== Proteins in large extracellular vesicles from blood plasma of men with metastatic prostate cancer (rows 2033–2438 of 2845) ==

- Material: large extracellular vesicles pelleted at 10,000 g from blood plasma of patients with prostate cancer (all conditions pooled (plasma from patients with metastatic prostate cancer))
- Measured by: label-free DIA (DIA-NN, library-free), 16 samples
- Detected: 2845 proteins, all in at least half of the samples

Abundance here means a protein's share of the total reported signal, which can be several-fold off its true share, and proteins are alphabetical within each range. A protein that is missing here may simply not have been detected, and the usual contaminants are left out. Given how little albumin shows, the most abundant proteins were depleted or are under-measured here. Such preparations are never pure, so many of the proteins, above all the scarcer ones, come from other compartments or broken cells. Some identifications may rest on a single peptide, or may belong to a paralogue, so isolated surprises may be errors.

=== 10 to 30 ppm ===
- AARS1 [P49588]: annotated in: cytoplasm and nucleus
- AARS2 [Q5JTZ9]: annotated in: mitochondrion
- ABCC3 [O15438]: annotated in: basolateral cell membrane and basal cell membrane
- AP3D1 [O14617]: annotated in: cytoplasm and Golgi
- ATIC [P31939]: annotated in: cytoplasm and cytosol
- BST1 [Q10588]: annotated in: cell membrane
- CD81 [P60033]: annotated in: cell membrane and basolateral cell membrane
- CLEC11A [Q9Y240]: annotated in: cytoplasm and secreted
- CNIH4 [Q9P003]: annotated in: membrane and endoplasmic reticulum
- COPS2 [P61201]: annotated in: cytoplasm and nucleus
- COPS8 [Q99627]: annotated in: cytoplasm and nucleus
- CTSG [P08311]: annotated in: cell membrane and cytoplasmic granule
- DAG1 [Q14118]: annotated in: secreted and extracellular space
- DDX1 [Q92499]: annotated in: nucleus and cytoplasm
- DGKE [P52429]: annotated in: membrane and cytoplasm
- DHRS1 [Q96LJ7]: annotated in: endoplasmic reticulum
- DHRSX [Q8N5I4]: annotated in: lipid droplet and secreted
- DNM1/DNM3 [Q05193]: annotated in: cell membrane and membrane
- EDC4 [Q6P2E9]: annotated in: cytoplasm and p-body
- ELOB [Q15370]: annotated in: nucleus
- EXOC3 [O60645]: annotated in: cytoplasm and perinuclear region
- EXOC4 [Q96A65]: annotated in: midbody and midbody ring
- F12 [P00748]: annotated in: secreted
- FAM161B [Q96MY7]
- FAM91A1 [Q658Y4]: annotated in: Golgi and cytoplasmic vesicle
- FBLN5 [Q9UBX5]: annotated in: secreted and extracellular space
- GLRX5 [Q86SX6]: annotated in: mitochondrion
- HBG1/HBG2 [P69891]
- HPR [P00739]: annotated in: secreted
- HPS4 [Q9NQG7]
- IKBKG [Q9Y6K9]: annotated in: cytoplasm and nucleus
- JAK1 [P23458]: annotated in: endomembrane system
- KRAS [P01116]: annotated in: cell membrane and endomembrane system
- LMF2 [Q9BU23]: annotated in: endoplasmic reticulum
- MCUR1 [Q96AQ8]: annotated in: mitochondrion
- MLYCD [O95822]: annotated in: cytoplasm and mitochondrion
- MRPL17 [Q9NRX2]: annotated in: mitochondrion
- MRPL43 [Q8N983]: annotated in: mitochondrion
- MRPL46 [Q9H2W6]: annotated in: mitochondrion
- MRPL9 [Q9BYD2]: annotated in: mitochondrion
- NCKIPSD [Q9NZQ3]: annotated in: nucleus
- NIT2 [Q9NQR4]: annotated in: cytoplasm
- NME3 [Q13232]: annotated in: mitochondrion and cytoplasm
- ORMDL2/ORMDL1 [Q53FV1]: annotated in: endoplasmic reticulum
- P2RY1 [P47900]: annotated in: cell membrane
- PDGFA [P04085]: annotated in: secreted
- PHYHIP [Q92561]
- PI4K2A [Q9BTU6]: annotated in: Golgi and membrane raft
- PITPNB [P48739]: annotated in: Golgi and endoplasmic reticulum
- PRG4 [Q92954]: annotated in: secreted
- PSMD7 [P51665]
- PSMD8 [P48556]
- PSME2 [Q9UL46]
- PURA [Q00577]: annotated in: nucleus
- PYGM [P11217]
- RABGAP1 [Q9Y3P9]: annotated in: cytoplasm and cytosol
- RGS10 [O43665]: annotated in: cytoplasm and cytosol
- RNF11 [Q9Y3C5]: annotated in: early endosome and recycling endosome
- RPS16 [P62249]: annotated in: cytoplasm and nucleus
- RRAGA [Q7L523]: annotated in: cytoplasm and nucleus
- SDF2 [Q99470]: annotated in: secreted
- SLC25A46 [Q96AG3]: annotated in: mitochondrion
- SLC30A6 [Q6NXT4]: annotated in: Golgi
- SLC35D3 [Q5M8T2]: annotated in: cytoplasmic vesicle and secretory vesicle
- STAT1 [P42224]: annotated in: cytoplasm and nucleus
- TBC1D20 [Q96BZ9]: annotated in: membrane
- TMCC2 [O75069]: annotated in: endoplasmic reticulum
- TMEM192 [Q8IY95]: annotated in: lysosome and late endosome
- TMEM222 [Q9H0R3]: annotated in: membrane and cell projection
- TMEM245 [Q9H330]: annotated in: membrane
- TMEM9 [Q9P0T7]: annotated in: lysosome and late endosome membrane
- TRAPPC3 [O43617]: annotated in: Golgi and endoplasmic reticulum
- TRAPPC5 [Q8IUR0]: annotated in: Golgi and endoplasmic reticulum
- UQCR11 [O14957]: annotated in: mitochondrion
- USP15 [Q9Y4E8]: annotated in: cytoplasm and nucleus
- USP47 [Q96K76]: annotated in: cytoplasm
- VAMP4 [O75379]: annotated in: Golgi
- VMA12 [Q8N511]: annotated in: cytoplasmic vesicle and copi-coated vesicle membrane
- VMA21 [Q3ZAQ7]: annotated in: endoplasmic reticulum and cytoplasmic vesicle
- VPS11 [Q9H270]: annotated in: endosome and late endosome membrane
- VPS28 [Q9UK41]: annotated in: cell membrane and late endosome membrane
- ZFPL1 [O95159]: annotated in: Golgi

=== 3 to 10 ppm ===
- ABCE1 [P61221]: annotated in: cytoplasm and mitochondrion
- ACBD3 [Q9H3P7]: annotated in: Golgi and mitochondrion
- ACHE [P22303]: annotated in: synapse and secreted
- AHCYL2 [Q96HN2]: annotated in: cytoplasm and microsome
- AKR1A1 [P14550]: annotated in: cytoplasm and cytosol
- ALDH1B1 [P30837]: annotated in: mitochondrion
- ALDH7A1 [P49419]: annotated in: cytoplasm and cytosol
- ANKRD28 [O15084]: annotated in: nucleus and nucleoplasm
- ANXA1 [P04083]: annotated in: nucleus and cytoplasm
- ANXA2 [P07355]: annotated in: secreted and extracellular space
- ANXA3 [P12429]
- ANXA6 [P08133]: annotated in: cytoplasm and melanosome
- AP3B1 [O00203]: annotated in: cytoplasmic vesicle and clathrin-coated vesicle membrane
- APH1B [Q8WW43]: annotated in: membrane
- APOC1 [P02654]: annotated in: secreted
- APOM [O95445]: annotated in: secreted
- APPL1 [Q9UKG1]: annotated in: early endosome membrane and nucleus
- ARAF [P10398]
- ARFGEF2/ARFGEF1 [Q9Y6D5]: annotated in: cytoplasm and membrane
- ARHGEF2 [Q92974]: annotated in: cytoplasm and cytoskeleton
- ARHGEF7 [Q14155]: annotated in: cell junction and focal adhesion
- ARSD [P51689]: annotated in: lysosome
- ASAP2 [O43150]: annotated in: cytoplasm and Golgi
- ATE1 [O95260]: annotated in: nucleus and cytoplasm
- ATP13A2 [Q9NQ11]: annotated in: lysosome and late endosome membrane
- ATP6V1C1 [P21283]: annotated in: cytoplasmic vesicle and secretory vesicle
- ATP6V1H [Q9UI12]: annotated in: cytoplasmic vesicle and clathrin-coated vesicle membrane
- ATRN [O75882]: annotated in: cell membrane and secreted
- BAG5 [Q9UL15]
- BAG6 [P46379]: annotated in: cytoplasm and cytosol
- BCKDHA [P12694]: annotated in: mitochondrion
- BCKDHB [P21953]: annotated in: mitochondrion
- BNIP2 [Q12982]: annotated in: cytoplasm and perinuclear region
- BRI3BP [Q8WY22]: annotated in: mitochondrion
- CAB39 [Q9Y376]: annotated in: cytoplasm
- CAB39L [Q9H9S4]
- CAMK2B/CAMK2G [Q13554]: annotated in: cytoplasm and cytoskeleton
- CAST [P20810]
- CCDC51 [Q96ER9]: annotated in: mitochondrion
- CD82 [P27701]: annotated in: cell membrane and cytoplasmic vesicle
- CD93 [Q9NPY3]: annotated in: cell membrane
- CDC42SE2 [Q9NRR3]: annotated in: cytoplasm and cytoskeleton
- CETP [P11597]: annotated in: secreted
- CFHR4 [Q92496]: annotated in: secreted
- CFHR5 [Q9BXR6]: annotated in: secreted
- CFP [P27918]: annotated in: secreted
- CHMP4A [Q9BY43]: annotated in: cytoplasmic vesicle membrane and late endosome membrane
- CHSY1 [Q86X52]: annotated in: Golgi and secreted
- CHUK [O15111]: annotated in: cytoplasm and nucleus
- CLIP1 [P30622]: annotated in: cytoplasm and cytoskeleton
- CLIP2 [Q9UDT6]: annotated in: cytoplasm and cytoskeleton
- COASY [Q13057]: annotated in: cytoplasm and mitochondrion
- COG3 [Q96JB2]: annotated in: Golgi
- COL6A3 [P12111]: annotated in: secreted and extracellular space
- COLGALT1 [Q8NBJ5]: annotated in: endoplasmic reticulum
- CRACD [Q6ZU35]: annotated in: cytoplasm and cytosol
- CSNK2A2 [P19784]: annotated in: nucleus and cytoplasm
- CSNK2B [P67870]: annotated in: nucleus
- CTNND1 [O60716]: annotated in: cell junction and adherens junction
- CTPS1 [P17812]: annotated in: cytoplasm and cytosol
- CXCL5 [P42830]: annotated in: secreted
- CYRIB [Q9NUQ9]: annotated in: membrane and mitochondrion
- DAB2 [P98082]: annotated in: cytoplasm and cytoplasmic vesicle
- DCN [P07585]: annotated in: secreted and extracellular space
- DCTN3 [O75935]: annotated in: cytoplasm and cytoskeleton
- DNAJC5 [Q9H3Z4]: annotated in: cytoplasm and cytosol
- DNPEP [Q9ULA0]: annotated in: cytoplasm
- DOCK5 [Q9H7D0]: annotated in: cytoplasm and cell membrane
- DOCK7 [Q96N67]: annotated in: cell projection and axon
- DPM3 [Q9P2X0]: annotated in: endoplasmic reticulum
- DPY19L3 [Q6ZPD9]: annotated in: endoplasmic reticulum
- DUSP22 [Q9NRW4]: annotated in: cytoplasm
- DYNC1LI1 [Q9Y6G9]: annotated in: cytoplasm and chromosome
- ECHDC1 [Q9NTX5]: annotated in: cytoplasm and cytosol
- EEF2 [P13639]: annotated in: cytoplasm and nucleus
- EGFL7 [Q9UHF1]: annotated in: secreted and extracellular space
- EIF3D [O15371]: annotated in: cytoplasm
- EIF3E [P60228]: annotated in: cytoplasm and nucleus
- EIF3I [Q13347]: annotated in: cytoplasm
- EIF4A2 [Q14240]
- EIF4E [P06730]: annotated in: cytoplasm and p-body
- ELMO1 [Q92556]: annotated in: cytoplasm and cell membrane
- ELOC [Q15369]: annotated in: nucleus
- EML2 [O95834]: annotated in: cytoplasm and cytoskeleton
- EML3 [Q32P44]: annotated in: cytoplasm and cytoskeleton
- EPHX2 [P34913]: annotated in: cytoplasm and peroxisome
- ERGIC2 [Q96RQ1]: annotated in: endoplasmic reticulum and Golgi
- ERGIC3 [Q9Y282]: annotated in: endoplasmic reticulum and Golgi
- ERMAP [Q96PL5]: annotated in: cell membrane and cytoplasm
- ERO1B [Q86YB8]: annotated in: endoplasmic reticulum
- EXOC5 [O00471]: annotated in: cytoplasm and midbody
- F9 [P00740]: annotated in: secreted
- FAM20B [O75063]: annotated in: Golgi
- FARSB [Q9NSD9]: annotated in: cytoplasm
- FBXO7 [Q9Y3I1]: annotated in: cytoplasm and nucleus
- FETUB [Q9UGM5]: annotated in: secreted
- FGD4 [Q96M96]: annotated in: cytoplasm and cytoskeleton
- FHL2 [Q14192]: annotated in: cytoplasm and nucleus
- FLAD1 [Q8NFF5]: annotated in: mitochondrion and cytoplasm
- FURIN [P09958]: annotated in: Golgi and cell membrane
- FXN [Q16595]: annotated in: mitochondrion and cytoplasm
- GCSAML [Q5JQS6]
- GFM2 [Q969S9]: annotated in: mitochondrion
- GLOD4 [Q9HC38]: annotated in: mitochondrion
- GLRX3 [O76003]: annotated in: cytoplasm and cytosol
- GNB3/GNB1/GNB2 [P16520]
- GOLGA7 [Q7Z5G4]: annotated in: Golgi
- GOLIM4 [O00461]: annotated in: Golgi and endosome membrane
- GPS1 [Q13098]: annotated in: cytoplasm and nucleus
- GPSM3 [Q9Y4H4]: annotated in: cytoplasm
- GPX7 [Q96SL4]: annotated in: secreted
- GRPEL1 [Q9HAV7]: annotated in: mitochondrion
- GSTM3 [P21266]: annotated in: cytoplasm
- GYPC [P04921]: annotated in: cell membrane
- HDAC6 [Q9UBN7]: annotated in: cytoplasm and cytoskeleton
- HINT3 [Q9NQE9]: annotated in: cytoplasm and nucleus
- HOOK3 [Q86VS8]: annotated in: cytoplasm and cytoskeleton
- HSP90AB2P [Q58FF8]: annotated in: cytoplasm
- HSPH1 [Q92598]: annotated in: cytoplasm
- HTT [P42858]: annotated in: cytoplasm and nucleus
- HYCC1 [Q9BYI3]: annotated in: cytoplasm and cytosol
- IDE [P14735]: annotated in: cytoplasm and cytosol
- IGHV1-2 [P23083]: annotated in: secreted and cell membrane
- IGHV3-30/IGHV3-30-5 [P01768]: annotated in: secreted and cell membrane
- IGHV3-38 [A0A0C4DH36]: annotated in: secreted and cell membrane
- IGKV1-5 [P01602]: annotated in: secreted and cell membrane
- IGLV2-14 [P01704]: annotated in: secreted and cell membrane
- IGLV6-57 [P01721]: annotated in: secreted and cell membrane
- IL17RA [Q96F46]: annotated in: cell membrane and secreted
- IMPA1 [P29218]: annotated in: cytoplasm
- INPP4B [O15327]
- INPP5K [Q9BT40]: annotated in: endoplasmic reticulum and cytoplasm
- IPO9 [Q96P70]: annotated in: cytoplasm and nucleus
- ISCA1 [Q9BUE6]: annotated in: mitochondrion
- ISLR [O14498]: annotated in: secreted
- IST1 [P53990]: annotated in: cytoplasmic vesicle and cytoplasm
- KDELR1 [P24390]: annotated in: Golgi and cytoplasmic vesicle
- KDELR2 [P33947]: annotated in: endoplasmic reticulum and Golgi
- KIAA0513 [O60268]: annotated in: cytoplasm
- KIDINS220 [Q9ULH0]: annotated in: membrane and late endosome
- KLC1 [Q07866]: annotated in: cell projection and growth cone
- KPNA3 [O00505]: annotated in: cytoplasm and nucleus
- KSR1 [Q8IVT5]: annotated in: cytoplasm and membrane
- KTN1 [Q86UP2]: annotated in: endoplasmic reticulum
- LAMB1 [P07942]: annotated in: secreted and extracellular space
- LAMTOR5 [O43504]: annotated in: lysosome and cytoplasm
- LANCL2 [Q9NS86]: annotated in: nucleus and cytoplasm
- LEMD2 [Q8NC56]: annotated in: nucleus and cytoplasm
- LGMN [Q99538]: annotated in: lysosome
- LMF1 [Q96S06]: annotated in: endoplasmic reticulum
- LMNA [P02545]: annotated in: nucleus and nucleoplasm
- LRCH1 [Q9Y2L9]: annotated in: cytoplasm
- LRG1 [P02750]: annotated in: secreted
- LUM [P51884]: annotated in: secreted and extracellular space
- MADD [Q8WXG6]: annotated in: cell membrane and cytoplasm
- MAP2K2 [P36507]: annotated in: cytoplasm and membrane
- MAPK14 [Q16539]: annotated in: cytoplasm and nucleus
- MAPKAPK2/MAPKAPK3 [P49137]: annotated in: cytoplasm and nucleus
- MARS1 [P56192]: annotated in: cytoplasm and cytosol
- MBNL1 [Q9NR56]: annotated in: nucleus and cytoplasm
- MCEMP1 [Q8IX19]: annotated in: membrane
- MCTP1 [Q6DN14]: annotated in: cytoplasmic vesicle and secretory vesicle
- MCTS1 [Q9ULC4]: annotated in: cytoplasm
- MIA3 [Q5JRA6]: annotated in: endoplasmic reticulum
- MINPP1 [Q9UNW1]: annotated in: endoplasmic reticulum and secreted
- MIX23 [Q4VC31]
- MOSPD2 [Q8NHP6]: annotated in: endoplasmic reticulum
- MPRIP [Q6WCQ1]: annotated in: cytoplasm and cytoskeleton
- MRPL13 [Q9BYD1]: annotated in: mitochondrion
- MRPL16 [Q9NX20]: annotated in: mitochondrion
- MRPL21 [Q7Z2W9]: annotated in: mitochondrion
- MRPL23 [Q16540]: annotated in: mitochondrion
- MRPL37 [Q9BZE1]: annotated in: mitochondrion
- MRPL38 [Q96DV4]: annotated in: mitochondrion
- MRPL39 [Q9NYK5]: annotated in: mitochondrion
- MRPL40 [Q9NQ50]: annotated in: mitochondrion
- MRPL49 [Q13405]: annotated in: mitochondrion
- MRPL53 [Q96EL3]: annotated in: mitochondrion
- MRPL58 [Q14197]: annotated in: mitochondrion
- MRPS18A [Q9NVS2]: annotated in: mitochondrion
- MRPS22 [P82650]: annotated in: mitochondrion
- MRPS23 [Q9Y3D9]: annotated in: mitochondrion
- MRPS34 [P82930]: annotated in: mitochondrion
- MRPS9 [P82933]: annotated in: mitochondrion
- MST1 [P26927]: annotated in: secreted
- MT-ND5 [P03915]: annotated in: mitochondrion
- MTM1 [Q13496]: annotated in: cytoplasm and cell membrane
- MTMR12 [Q9C0I1]: annotated in: cytoplasm and sarcoplasmic reticulum
- MTOR [P42345]: annotated in: lysosome and endoplasmic reticulum
- MYDGF [Q969H8]: annotated in: secreted and endoplasmic reticulum
- MYL4 [P12829]
- MYO5B/MYO5A [Q9ULV0]: annotated in: cytoplasm
- NADK2 [Q4G0N4]: annotated in: mitochondrion
- NDST1 [P52848]: annotated in: Golgi
- NDUFA1 [O15239]: annotated in: mitochondrion
- NDUFB8 [O95169]: annotated in: mitochondrion
- NFU1 [Q9UMS0]: annotated in: mitochondrion and cytoplasm
- NIBAN1 [Q9BZQ8]: annotated in: cytoplasm and membrane
- NIPA1 [Q7RTP0]: annotated in: cell membrane and early endosome
- NIT1 [Q86X76]: annotated in: mitochondrion and cytoplasm
- NRBP1 [Q9UHY1]: annotated in: cytoplasm and cell cortex
- NT5C [Q8TCD5]: annotated in: cytoplasm
- NUMB [P49757]: annotated in: cell membrane and endosome membrane
- OLFM4 [Q6UX06]: annotated in: secreted and extracellular space
- OXSR1 [O95747]: annotated in: cytoplasm
- P0DOX3 – Immunoglobulin delta heavy chain: annotated in: secreted and cell membrane
- PA2G4 [Q9UQ80]: annotated in: cytoplasm and nucleus
- PARP9 [Q8IXQ6]: annotated in: cytoplasm and cytosol
- PCOLCE [Q15113]: annotated in: secreted
- PDE12 [Q6L8Q7]: annotated in: mitochondrion
- PEF1 [Q9UBV8]: annotated in: cytoplasm and endoplasmic reticulum
- PEPD [P12955]
- PFDN6 [O15212]
- PIK3CG [P48736]: annotated in: cytoplasm and cell membrane
- PIK3R1 [P27986]
- PLOD1 [Q02809]: annotated in: rough endoplasmic reticulum membrane
- PPP2CA [P67775]: annotated in: cytoplasm and nucleus
- PPP2R2A [P63151]
- PPT1 [P50897]: annotated in: lysosome and secreted
- PRKAG1 [P54619]
- PRSS50 [Q9UI38]: annotated in: endoplasmic reticulum
- PSAP [P07602]: annotated in: lysosome and secreted
- PSMB5 [P28074]: annotated in: cytoplasm and nucleus
- PSMD13 [Q9UNM6]
- PSMD5 [Q16401]
- PSMD9 [O00233]
- PTGES3 [Q15185]: annotated in: cytoplasm
- PTPA [Q15257]: annotated in: cytoplasm and nucleus
- PTPN11 [Q06124]: annotated in: cytoplasm and nucleus
- QARS1 [P47897]: annotated in: cytoplasm and cytosol
- RAB22A [Q9UL26]: annotated in: endosome membrane and cell membrane
- RAE1 [P78406]: annotated in: cytoplasm and nucleus
- RAP1GDS1 [P52306]: annotated in: cytoplasm and cytosol
- RBX1 [P62877]: annotated in: cytoplasm and nucleus
- RDH13 [Q8NBN7]: annotated in: mitochondrion
- RDX [P35241]: annotated in: cell membrane and cytoplasm
- RFTN1 [Q14699]: annotated in: cell membrane and cytoplasm
- RNF170 [Q96K19]: annotated in: endoplasmic reticulum
- RPLP1 [P05386]
- RPS12 [P25398]: annotated in: cytoplasm and nucleus
- RPS2 [P15880]: annotated in: cytoplasm and nucleus
- RPS3 [P23396]: annotated in: cytoplasm and nucleus
- RPS6KA3 [P51812]: annotated in: nucleus and cytoplasm
- RPS9 [P46781]: annotated in: cytoplasm and nucleus
- RPSA [P08865]: annotated in: cell membrane and cytoplasm
- S100A9 [P06702]: annotated in: secreted and cytoplasm
- SARS1 [P49591]: annotated in: cytoplasm and nucleus
- SCYL1 [Q96KG9]: annotated in: cytoplasm and cytoskeleton
- SDCBP [O00560]: annotated in: cell junction and focal adhesion
- SEC16A [O15027]: annotated in: endoplasmic reticulum and Golgi
- SEC24C [P53992]: annotated in: cytoplasmic vesicle and copii-coated vesicle membrane
- SEC31A [O94979]: annotated in: cytoplasm and cytoplasmic vesicle
- SF3B2 [Q13435]: annotated in: nucleus
- SHBG [P04278]: annotated in: secreted
- SIGMAR1 [Q99720]: annotated in: nucleus and cytoplasmic vesicle
- SIRT3 [Q9NTG7]: annotated in: mitochondrion
- SLC12A2 [P55011]: annotated in: basolateral cell membrane
- SLC16A7 [O60669]: annotated in: cell membrane and basolateral cell membrane
- SLC33A1 [O00400]: annotated in: endoplasmic reticulum
- SLC37A4 [O43826]: annotated in: endoplasmic reticulum
- SLC39A7 [Q92504]: annotated in: endoplasmic reticulum and Golgi
- SLC40A1 [Q9NP59]: annotated in: cell membrane and basolateral cell membrane
- SLC4A2 [P04920]: annotated in: apical cell membrane and basolateral cell membrane
- SLC67A1 [Q96BI1]: annotated in: apical cell membrane
- SLC7A5 [Q01650]: annotated in: apical cell membrane and cell membrane
- SMAD2 [Q15796]: annotated in: cytoplasm and nucleus
- SMS [P52788]
- SNN [O75324]: annotated in: mitochondrion
- SORD [Q00796]: annotated in: mitochondrion and cell projection
- SPNS1 [Q9H2V7]: annotated in: lysosome and mitochondrion
- SPP2 [Q13103]: annotated in: secreted
- ST6GAL1 [P15907]: annotated in: Golgi and secreted
- STAB1 [Q9NY15]: annotated in: membrane
- STK10 [O94804]: annotated in: cell membrane
- STRIP2 [Q9ULQ0]: annotated in: cytoplasm
- STX8 [Q9UNK0]: annotated in: membrane
- SUPV3L1 [Q8IYB8]: annotated in: nucleus and mitochondrion
- SVIP [Q8NHG7]: annotated in: membrane and smooth endoplasmic reticulum membrane
- TACO1 [Q9BSH4]: annotated in: mitochondrion
- TAMM41 [Q96BW9]: annotated in: mitochondrion
- TARDBP [Q13148]: annotated in: nucleus and cytoplasm
- TARS1 [P26639]: annotated in: cytoplasm
- TBC1D15 [Q8TC07]: annotated in: cytoplasm
- TBCB [Q99426]: annotated in: cytoplasm and cytoskeleton
- TDRKH [Q9Y2W6]: annotated in: cytoplasm and mitochondrion
- TEX2 [Q8IWB9]: annotated in: endoplasmic reticulum and nucleus
- THNSL1 [Q8IYQ7]
- TIMM21 [Q9BVV7]: annotated in: mitochondrion
- TM9SF1 [O15321]: annotated in: lysosome and cytoplasmic vesicle
- TMEM115 [Q12893]: annotated in: Golgi
- TMEM163 [Q8TC26]: annotated in: cytoplasmic vesicle and secretory vesicle
- TMEM164 [Q5U3C3]: annotated in: membrane
- TMEM179B [Q7Z7N9]: annotated in: membrane
- TOM1L2 [Q6ZVM7]
- TOMM22 [Q9NS69]: annotated in: mitochondrion
- TOMM7 [Q9P0U1]: annotated in: mitochondrion
- TOR1A [O14656]: annotated in: endoplasmic reticulum and nucleus
- TRAF6 [Q9Y4K3]: annotated in: cytoplasm and cell cortex
- TRAPPC11 [Q7Z392]: annotated in: Golgi
- TRAPPC8 [Q9Y2L5]: annotated in: Golgi
- TRIM25 [Q14258]: annotated in: cytoplasm and stress granule
- TRIOBP [Q9H2D6]: annotated in: nucleus and cytoplasm
- TRMT10C [Q7L0Y3]: annotated in: mitochondrion
- TRPV2 [Q9Y5S1]: annotated in: cell membrane and cytoplasm
- TSG101 [Q99816]: annotated in: cytoplasm and early endosome membrane
- TXN2 [Q99757]: annotated in: mitochondrion
- TXNDC12 [O95881]: annotated in: endoplasmic reticulum
- TXNRD1 [Q16881]: annotated in: cytoplasm and nucleus
- UBE2D3/UBE2D2 [P61077]: annotated in: cell membrane and endosome membrane
- UFM1 [P61960]: annotated in: nucleus and cytoplasm
- UPF1 [Q92900]: annotated in: cytoplasm and p-body
- VAC14 [Q08AM6]: annotated in: endosome membrane and microsome membrane
- VAMP5 [O95183]: annotated in: cell membrane and endomembrane system
- VARS1 [P26640]
- VIL1 [P09327]: annotated in: cytoplasm and cytoskeleton
- VPS18 [Q9P253]: annotated in: late endosome membrane and lysosome
- VPS51 [Q9UID3]: annotated in: Golgi and recycling endosome
- VPS52 [Q8N1B4]: annotated in: Golgi and endosome membrane
- WASHC5 [Q12768]: annotated in: cytoplasm and cytosol
- WIPF1 [O43516]: annotated in: cytoplasmic vesicle and cytoplasm
- XPO7 [Q9UIA9]: annotated in: cytoplasm and nucleus
- YARS2 [Q9Y2Z4]: annotated in: mitochondrion
- YIPF3 [Q9GZM5]: annotated in: cell membrane and cytoplasm
- ZC3HAV1 [Q7Z2W4]: annotated in: cytoplasm and nucleus